OXNAD1, Oxidoreductase NAD-binding domain-containing protein 1, Homo sapiens

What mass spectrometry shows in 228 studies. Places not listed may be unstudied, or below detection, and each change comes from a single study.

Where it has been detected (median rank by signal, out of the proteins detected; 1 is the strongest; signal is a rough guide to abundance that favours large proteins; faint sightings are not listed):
* rectal cancer  no. 1100 of 4000 (1 study)
* microglia  no. 2200 of 7200 (1 study)
* heart  no. 1800 of 4200 (1 study)
* SW1463 cells  no. 2700 of 8600 (1 study)
* liver  no. 2500 of 6100 (5 studies, 1400 to 4200)
* Huh7 cells (Homo sapiens with MERS coronavirus)  no. 2800 of 6900 (1 study)
* renal proximal tubular epithelial cells (Homo sapiens with BK polyomavirus)  no. 2700 of 6400 (1 study)
* mesenchymal stem cells  no. 2800 of 6800 (1 study)
* renal proximal tubular epithelial cells  no. 2700 of 6400 (1 study)
* PANC-1 cells  no. 3100 of 8400 (1 study)
* SK-MEL-239 cells  no. 2300 of 4700 (1 study)
* colorectal adenoma  no. 2700 of 6300 (2 studies, 1800 to 3700)
* germinal vesicle oocytes  no. 2800 of 6000 (1 study)
* monocyte-derived macrophages  no. 2800 of 6300 (2 studies, 2300 to 3300)
* pancreatic cancer cells  no. 3000 of 7000 (2 studies, 2200 to 3900)
* U-87 MG cells  no. 3200 of 7900 (2 studies, 2000 to 4500)
* HT-1080 cells  no. 3400 of 8500 (2 studies, 2800 to 4000)
* T-REx-293 cells  no. 3500 of 8900 (1 study)
* K562 cells  no. 3100 of 7000 (13 studies, middle half 2800 to 3700)
* 2-cell embryo  no. 2900 of 6100 (1 study)
* LP-1 cells  no. 3400 of 8100 (1 study)
* SK-N-BE(2) cells  no. 3300 of 7600 (1 study)
* Huh7 cells (Homo sapiens with SARS coronavirus)  no. 3100 of 6500 (1 study)
* jejunal enterocytes  no. 3100 of 6200 (1 study)
* MCF10A cells  no. 3400 of 7400 (3 studies, 2600 to 4000)
* kidney  no. 3200 of 6400 (1 study)
* iPSC-derived neurons  no. 3600 of 8100 (3 studies, 2500 to 5600)
* hepatocytes  no. 2800 of 4800 (4 studies, 2200 to 3300)
* KM12 cells  no. 2600 of 4300 (1 study)
* kidney cortex  no. 3200 of 6200 (1 study)
* intestinal organoid monolayers (Homo sapiens with microbial community)  no. 3300 of 6300 (1 study)
* SUM159PT cells  no. 3500 of 7200 (1 study)
* N/TERT-1 keratinocytes  no. 3400 of 6900 (1 study)
* BT-20 cells  no. 3800 of 8100 (1 study)
* CD4+ T cells  no. 3700 of 7700 (1 study)
* blastocyst  no. 3200 of 5800 (1 study)
* high-grade glioma  no. 2900 of 4600 (1 study)
* breast  no. 3700 of 7300 (1 study)
* MM.1S cells  no. 3600 of 6900 (4 studies, 2900 to 4100)
* OPM-2 cells  no. 3900 of 8100 (1 study)
* liver spheroids  no. 3400 of 5900 (1 study)
* Merkel cell carcinoma xenograft tumor (Homo sapiens with Mus musculus)  no. 4500 of 11000 (1 study)
* mammary xenograft tumor (Homo sapiens with Mus musculus)  no. 4000 of 8100 (1 study)
* NALM-6 cells  no. 4000 of 8100 (1 study)
* giant cell tumor of bone cells  no. 3700 of 7000 (1 study)
* PSN1 cells  no. 4200 of 8900 (1 study)
* H460 cells  no. 3600 of 6500 (1 study)
* bone marrow mesenchymal stem cells  no. 3800 of 7100 (1 study)
* myocardium  no. 3500 of 6000 (1 study)
* NCI-H929 cells  no. 4200 of 8500 (1 study)
* Hs 578T cells  no. 3500 of 5800 (1 study)
* Flp-In T-REx 293 cells  no. 4200 of 8300 (1 study)
* induced pluripotent stem cells  no. 4200 of 7900 (7 studies, 2700 to 6600)
* patient-derived tumoroids  no. 3800 of 6600 (1 study)
* kidney tubulointerstitium  no. 3900 of 6800 (1 study)
* MIA PaCa-2 cells  no. 3900 of 6800 (5 studies, 3800 to 4300)
* NB1 cells  no. 4300 of 8300 (2 studies, 2900 to 5800)
* left ventricle  no. 3900 of 6700 (2 studies, 3700 to 4000)
* osteosarcoma cells  no. 4000 of 7100 (1 study)
* SK-MEL-2 cells  no. 3900 of 6600 (1 study)
* LS180 cells  no. 5000 of 11000 (1 study)
* MDA-MB-468 cells  no. 5000 of 11000 (1 study)
* A375 cells  no. 4300 of 8100 (3 studies, 3800 to 5000)
* Huh7 cells  no. 4300 of 7900 (6 studies, 2600 to 6000)
* induced hepatocytes  no. 3700 of 5900 (1 study)
* melanoma  no. 4200 of 7400 (2 studies, 3700 to 4700)
* MCF7 cells  no. 4400 of 8000 (7 studies, 3000 to 4800)
* T-ALL cells  no. 4200 of 7500 (1 study)
* HT-29 cells  no. 4700 of 9100 (3 studies, 3700 to 4700)
* liver metastasis  no. 4100 of 7000 (1 study)
* Caco-2 cells  no. 4200 of 7100 (2 studies, 3300 to 5000)
* T47D cells  no. 3800 of 5900 (1 study)
* LS1034 cells  no. 4400 of 7900 (1 study)
* SK-MEL-28 cells  no. 5200 of 11000 (1 study)
* Huh7 cells (Homo sapiens with Severe acute respiratory syndrome coronavirus 2)  no. 4400 of 7600 (1 study)
* bone marrow plasma cells  no. 3900 of 5900 (1 study)
* KM12C cells  no. 4200 of 6800 (1 study)
* GP2d cells  no. 4000 of 6200 (1 study)
* Hep3B2.1-7 cells  no. 4200 of 6600 (1 study)
* leukemic stem/progenitor cells  no. 4600 of 7800 (1 study)
* THP-1 cells  no. 4200 of 6400 (3 studies, 3900 to 4300)
* mobilized peripheral blood CD34+ cells  no. 4700 of 8300 (1 study)
* RKO cells  no. 4500 of 7300 (2 studies, 4000 to 5000)
* jejunal mucosa  no. 4200 of 6400 (1 study)
* retinal pigment epithelium  no. 4400 of 7100 (1 study)
* cervical squamous cell carcinoma cells  no. 4200 of 6300 (1 study)
* HepG2 cells  no. 4700 of 7800 (9 studies, middle half 3700 to 4800)
* Flp-In 293 cells  no. 4600 of 7700 (1 study)
* OECM-1 cells  no. 4300 of 6700 (1 study)
* JJN-3 cells  no. 4900 of 8400 (1 study)
* SNU-423 cells  no. 4300 of 6600 (1 study)
* lymphoma cell lines  no. 5100 of 9100 (1 study)
* cultured breast cell line  no. 4400 of 6900 (1 study)
* WM239A cells  no. 4500 of 7100 (1 study)
* SH-SY5Y cells  no. 5200 of 9400 (4 studies, 2100 to 6300)
* HEK293T cells  no. 4600 of 7400 (13 studies, middle half 4100 to 4800)
* U937 cells  no. 4600 of 7300 (1 study)
* osteoblasts  no. 4600 of 7100 (1 study)
* KM12SM cells  no. 4400 of 6700 (1 study)
* HCT116 cells  no. 5000 of 8300 (7 studies, 4100 to 6900)
* A549 cells  no. 4900 of 8200 (5 studies, 3200 to 6100)
* A2780 cells  no. 4800 of 7600 (2 studies, 4700 to 4900)
* 293T cells  no. 4800 of 7600 (1 study)
* TEX cells  no. 4500 of 6800 (1 study)
* MelJuSo cells  no. 4500 of 6700 (1 study)
* HEK293 cells  no. 4900 of 7700 (13 studies, middle half 4600 to 5500)
* MV4-11 cells  no. 5100 of 8400 (2 studies, 4600 to 5600)
* Ramos cells  no. 4600 of 6800 (1 study)
* colorectal tumor  no. 5600 of 10000 (1 study)
* U2OS cells  no. 4700 of 7100 (2 studies, 2900 to 6500)
* HAP1 cells  no. 4700 of 7100 (7 studies, 3900 to 5400)
* colon organoids  no. 4900 of 7400 (1 study)
* HaCaT cells  no. 5400 of 9000 (2 studies, 5200 to 5600)
* prefrontal cortex  no. 5200 of 8500 (1 study)
* 293T cells (Homo sapiens with Severe acute respiratory syndrome coronavirus 2)  no. 4900 of 7600 (1 study)
* H441 cells  no. 4900 of 7600 (1 study)
* NCI-H660 cells  no. 5500 of 9500 (1 study)
* Calu-3 cells  no. 4900 of 7400 (1 study)
* BE(2)-C cells  no. 4900 of 7400 (1 study)
* trophectoderm-like cells  no. 5300 of 8600 (1 study)
* fibroblasts  no. 5000 of 7600 (1 study)
* kidney tubular epithelial cells  no. 5600 of 9200 (1 study)
* Caco-2 cells (Homo sapiens with Severe acute respiratory syndrome coronavirus 2)  no. 5000 of 7400 (1 study)
* GAMG cells  no. 5000 of 7400 (1 study)
* KCNR cells  no. 5500 of 8700 (1 study)
* embryonic stem cells  no. 5300 of 8100 (2 studies, 4700 to 5900)
* hESC-derived organoids  no. 5000 of 7200 (1 study)
* Calu-3 cells (Homo sapiens with Severe acute respiratory syndrome coronavirus 2)  no. 5100 of 7400 (1 study)
* SNU-C5 cells (Homo sapiens with Escherichia coli)  no. 5700 of 9100 (1 study)
* HMy2.C1R cells  no. 5300 of 7700 (1 study)
* cultured cancer cells  no. 5500 of 8300 (1 study)
* 1321N1 cells  no. 6300 of 11000 (1 study)
* iPSC-derived macrophages  no. 5800 of 9100 (1 study)
* HEK293 Flp-In cells  no. 5600 of 8400 (1 study)
* PC-3 cells  no. 5800 of 9000 (1 study)
* SW620 cells  no. 5400 of 7900 (1 study)
* A549 cells (Homo sapiens with Influenza A virus)  no. 5800 of 8800 (2 studies, 5700 to 5900)
* foreskin fibroblasts  no. 5900 of 9000 (1 study)
* Jurkat cells  no. 5900 of 8800 (2 studies, 5800 to 6000)
* HMC3 cells  no. 5700 of 8200 (1 study)
* LNCaP cells  no. 6100 of 8800 (1 study)
* embryoid bodies  no. 6300 of 9500 (1 study)
* iPSC-derived cardiomyocytes  no. 7500 of 11000 (1 study)

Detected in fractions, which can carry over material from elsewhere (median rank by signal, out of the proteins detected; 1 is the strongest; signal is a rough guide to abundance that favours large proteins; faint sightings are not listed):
* MDA-MB-231 cells, cytosol  no. 1200 of 4200 (1 study)

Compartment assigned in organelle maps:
* mitochondrion  NCI-H2009 cells, Flp-In 293 cells, liver, HEK293 cells, SGBS adipocytes, A549 cells
* mitochondrial matrix  HCC827 cells, NCI-H322 cells, U251 cells

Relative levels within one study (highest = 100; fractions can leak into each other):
* biliary tract cancer cell lines 100, thyroid cancer cells 67, endometrium cancer cell lines 64, lung cancer cell lines 60, down to kidney cancer cell lines 36
* K562 cells 100, MOLM-16 cells 59, NOMO-1 cells 49
* fractions of MDA-MB-231 cells: motile vesicles 100, blebbisomes 54, large extracellular vesicles 50, small extracellular vesicles 5

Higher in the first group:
* triple-negative breast tumor vs matched adjacent non-tumor tissue, in surgically resected breast tissue from patients with triple-negative breast cancer: 2.1× (n=9)
* rosiglitazone vs solvent control, in adipocytes differentiated in culture from stromal vascular fraction cells of human subcutaneous adipose tissue: 2.5× (n=7)
* orthochromatic stage vs polychromatophilic stage, in FACS-sorted erythroid cells from in vitro differentiation of human CD34+ hematopoietic stem and progenitor cells: 1.7× (n=4)
* 5 µM FRB44 vs untreated, in patient-derived GNS166 glioma stem cells cultured as adherent neural stem cell cultures: 1.7× (n=4)
* 5 µM FRB56 vs untreated, in patient-derived GNS166 glioma stem cells cultured as adherent neural stem cell cultures: 2× (n=4)
* hypoxia (1% O2, 1 week) vs normoxia (21% O2), in human HEK293 wild-type cells: 1.8× (n=3)
* 14 days on 2D polystyrene vs day 0, in CD34-positive hematopoietic stem cells from mobilized peripheral blood of healthy donors, expanded in vitro: 1.9× (n=4)
* 14 days on 3D PDMS scaffolds vs day 0, in CD34-positive hematopoietic stem cells from mobilized peripheral blood of healthy donors, expanded in vitro: 1.6× (n=4)
* narciclasine (24 h) vs DMSO, in human HMC3 microglial cells: 1.8× (n=3)
* Torin2 (24 h) vs DMSO, in human HMC3 microglial cells: 1.9× (n=3)
* day 7 of neuronal induction vs undifferentiated iPSCs, in human iPSC-derived cells carrying doxycycline-inducible NGN2, cultured feeder-free: 1.7× (n=3)
* day 14 of neuronal induction vs undifferentiated iPSCs, in human iPSC-derived cells carrying doxycycline-inducible NGN2, cultured feeder-free: 1.8× (n=3)
* day 17 of differentiation vs day 0 iPSCs, in human Ff-I01 iPSCs differentiated into hepatocyte-like cells in 2D culture: 2× (n=2)
* PMA vs untreated, in SNORD98-inactivated cells, in human K562 cells with SNORD98 gene inactivated: 1.5× (n=4)
* imatinib-resistant ImR vs parental K562, both drug-free, in human K562 chronic myeloid leukemia cells and their imatinib-resistant derivative ImR: 1.6× (n=4)
* co-culture with neural progenitor cells vs spheroids alone, in human MCF-7 breast cancer cells FACS-sorted from 3D spheroids: 1.5× (n=4)
* tamoxifen-resistant (TAMR) vs parental, both serum-starved and unstimulated, in human MCF7 breast cancer cells: 1.6× (n=3)
* EZH2 inhibitor vs DMSO, in human OCI-Ly18 diffuse large B cell lymphoma cells: 1.6× (n=4)
* rosiglitazone vs DMSO (8 days), in in vitro differentiated human SGBS adipocytes: 1.7× (n=3)
* 10 µM TBBPS vs DMSO (8 days), in in vitro differentiated human SGBS adipocytes: 1.7× (n=4)
* 10 µM TCBPS vs DMSO (8 days), in in vitro differentiated human SGBS adipocytes: 1.8× (n=4)
* MPP8 knockout vs non-targeting control, in human SK-N-BE2 neuroblastoma cells expressing Cas9: quantified only in MPP8 knockout (n=3)
* SW620 vs SW480 cells, in human SW620 colorectal adenocarcinoma cells vs human SW480 colorectal adenocarcinoma cells: 1.6× (n=3)
* MVA infection (12 h) vs mock-infected (12 h), in PMA-differentiated human THP-1 macrophages: 1.5× (n=2)
* MVA infection with cytosine arabinoside (12 h) vs mock-infected (12 h), in PMA-differentiated human THP-1 macrophages: 1.5× (n=2)

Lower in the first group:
* BRAF-inhibitor-resistant A375R vs parental A375, both DMSO-treated, in BRAF-inhibitor-resistant human A375R melanoma cells selected with PLX4032 vs human A375 melanoma cells: 1.5× (n=4)
* embryoid body differentiation vs undifferentiated stem cells, in embryoid bodies differentiated from human HS980 embryonic stem cells vs human HS980 embryonic stem cells: 1.3× (n=3)
* chronic heat stress 39 °C for 4 days vs 37 °C, wild type, in human HEK293T cells: 1.8× (n=3)
* chronic heat stress 39 °C for 4 days vs 37 °C, Hsp90α knockout, in human HEK293T cells: 1.9× (n=3)
* chronic heat stress 39 °C for 4 days vs 37 °C, Hsp90β knockout, in human HEK293T cells: 2.7× (n=3)
* Ngn2-induced neurons (18 days) vs hiPSCs, in human hiPSC-derived Ngn2-induced neurons vs human hiPSCs: 2.9× (n=2)
* day 4 vs day 0 of neuronal differentiation, in H9 human embryonic stem cells differentiating into induced neurons by NGN2 induction: 1.3× (n=2)
* day 6 vs day 0 of neuronal differentiation, in H9 human embryonic stem cells differentiating into induced neurons by NGN2 induction: 1.4× (n=2)
* day 8 vs day 0 of neuronal differentiation, in H9 human embryonic stem cells differentiating into induced neurons by NGN2 induction: 1.4× (n=2)
* day 10 vs day 0 of neuronal differentiation, in H9 human embryonic stem cells differentiating into induced neurons by NGN2 induction: 1.5× (n=2)
* day 12 vs day 0 of neuronal differentiation, in H9 human embryonic stem cells differentiating into induced neurons by NGN2 induction: 1.7× (n=2)
* passage 0 vs day 17 of differentiation, in human induced pluripotent stem cells differentiated into keratinocytes in culture: 1.6× (n=5)
* day 4 of differentiation vs day 0 iPSCs, in human Ff-I01 iPSCs differentiated into hepatocyte-like cells in 2D culture: 1.5× (n=2)
* MYLIP knockdown vs non-targeting control, in lysosomes isolated by Lyso-IP from human K562 CRISPRi cells (total lysosomal extract): 1.4× (n=3)
* ATP6V1E1 knockdown vs non-targeting control, in lysosomes isolated by Lyso-IP from human K562 CRISPRi cells (total lysosomal extract): 1.4× (n=3)
* hepatocellular carcinoma tumor vs adjacent non-tumor tissue, in liver tissue from patients with hepatocellular carcinoma: 1.6× (n=124)
* lymphocyte-rich hepatocellular carcinoma vs adjacent normal tissue, in formalin-fixed paraffin-embedded liver tissue from patients with hepatocellular carcinoma: 2.6× (n=13)
* day 3 vs day 0 of neuronal induction, 2D culture, in human ReNcell neural stem cells differentiated into neurons: 1.4× (n=2)
* day 18 vs day 0 of neuronal induction, 2D culture, in human ReNcell neural stem cells differentiated into neurons: 1.5× (n=2)
* differentiated vs undifferentiated, wild type, in human SH-SY5Y neuroblastoma cells: 2.7× (n=3)
* MZ1-resistant vs parental, in human SUM159 breast cancer cells: 2.2× (n=4)

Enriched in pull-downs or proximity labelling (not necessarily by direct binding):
* Flag-YTHDC1 pull-down vs empty vector pull-down, in anti-FLAG pull-downs from human HEK293T cells: quantified only in YTHDC1 WT (n=3)

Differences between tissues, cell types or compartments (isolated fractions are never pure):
* membrane/organelle fraction vs cytosol, resting cells, in Homo sapiens CD4+ T cells: 3× higher (n=3)
* hepatic stellate cells vs hepatocytes, in Homo sapiens: 11× lower (n=3)
* HepG2 cells vs PH5CH hepatocytes, in Homo sapiens: 2.6× higher (n=3)
* HUVECs vs iPSCs, in Homo sapiens: 2.6× lower (n=3)
* liver sinusoidal endothelial cells vs hepatocytes, in Homo sapiens: quantified only in Hepatocytes (n=3)
* MoVes vs small EVs, in extracellular vesicles from human MDA-MB-231 breast cancer cells: 23× higher (n=3)
* nucleus vs whole cell input, in human neural stem cells: 2.2× lower (n=4)
* nucleus vs cytosol, in human neural stem cells: 2.2× lower (n=4)